janA, Sex-regulated protein janus-A, Drosophila melanogaster [P20348]

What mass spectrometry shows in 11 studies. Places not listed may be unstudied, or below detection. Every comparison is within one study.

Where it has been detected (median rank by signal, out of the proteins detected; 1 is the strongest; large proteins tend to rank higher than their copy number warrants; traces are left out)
• testis; #480 of 5700 (1 study)
• embryo; #270 of 1600 (1 study)
• preblastoderm embryo extract; #420 of 2500 (1 study)
• S2R+ cells; #960 of 4200 (1 study)
• S2 cells (Drosophila melanogaster with Cricket paralysis virus); #580 of 1400 (1 study)
• S2 cells; #610 of 1400 (1 study)
• larva; #2200 of 5100 (2 studies, 1300 to 3100)
• head; #2400 of 5300 (3 studies)
• prepupa; #4100 of 6900 (1 study)

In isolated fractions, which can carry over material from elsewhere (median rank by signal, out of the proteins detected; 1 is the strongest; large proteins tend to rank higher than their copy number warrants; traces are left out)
• L2-4 cells, cytoplasm; #520 of 3300 (1 study)
• L2-4 cells, membranes; #960 of 3900 (1 study)

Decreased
• POLγ exonuclease-deficient mtDNA mutator vs tamas wild-type control — fat body of third instar Drosophila melanogaster larvae — 3.2-fold (n=4)
• heterozygous tim14 mutation vs mtDNA mutator alone — whole third instar Drosophila melanogaster larvae — 1.7-fold (n=4)
• Fl(2)d knockdown vs lacZ control knockdown — Drosophila S2R+ cells — 1.5-fold (n=4)